# Fatty acids and organic acids in human breast milk (negative-mode LC-MS)

Lactating women in a rural New Hampshire birth cohort collected breast milk at home 3.7 to 12 weeks postpartum. Whole milk was extracted with acetonitrile and analysed by reversed-phase Orbitrap LC-MS in negative ion mode, which favours acidic molecules such as fatty acids and organic acids. The samples come from a study of perfluoroalkyl substances (PFAS) and milk lipids and are considered here all together.

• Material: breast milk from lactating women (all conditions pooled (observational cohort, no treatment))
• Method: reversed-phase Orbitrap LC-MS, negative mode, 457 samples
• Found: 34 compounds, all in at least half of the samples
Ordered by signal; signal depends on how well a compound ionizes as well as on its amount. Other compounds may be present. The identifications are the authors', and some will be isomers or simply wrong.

| metabolite | seen in |
| --- | --- |
| Oleic acid | 457/457 |
| Linoleic acid | 456/457 |
| Palmitoleic acid | 453/457 |
| Palmitic acid | 457/457 |
| Dihomo-gamma-linolenic acid | 451/457 |
| Lauric acid | 451/457 |
| Linolenic acid | 454/457 |
| Myristic acid | 455/457 |
| Arachidonic acid | 451/457 |
| Gondoic acid | 453/457 |
| FA 22:4 | 444/457 |
| FA 22:5 | 453/457 |
| Citric acid or Isocitric acid | 451/457 |
| Docosahexaenoic acid | 443/457 |
| Octanoic acid | 454/457 |
| Glucose | 444/457 |
| MG 14:0 | 457/457 |
| Fumaric acid | 396/457 |
| Glutamic acid | 457/457 |
| Hexanoic acid or Isocaproic acid | 429/457 |
| Dihydroxybenzoic acid | 457/457 |
| Aconitic acid | 457/457 |
| Citraconic acid | 455/457 |
| FA 12:0;O | 450/457 |
| 2-Oxoglutaric acid | 456/457 |
| Uric acid | 457/457 |
| Arachidic acid | 451/457 |
| Azelaic acid | 323/457 |
| N-Acetylneuraminic acid | 445/457 |
| Phosphoglyceric acid | 356/457 |
| N-Acetylglucosamine | 386/457 |
| Suberic acid | 244/457 |
| Arginine | 329/457 |
| Phosphoenolpyruvic acid | 319/457 |

Oleic and linoleic acids head the list, in line with the main fatty acids of human milk fat, followed by palmitoleic and palmitic acids; palmitic acid, normally the main saturated fatty acid of milk, ranks lower here than expected. Lauric and myristic acids, which the mammary gland makes, are also prominent. These are measured as free fatty acids, whose levels can rise through lipolysis while milk sits refrigerated before freezing, as these samples did for up to a day. Smaller signals from citrate, glucose and other central-metabolism acids are also detected.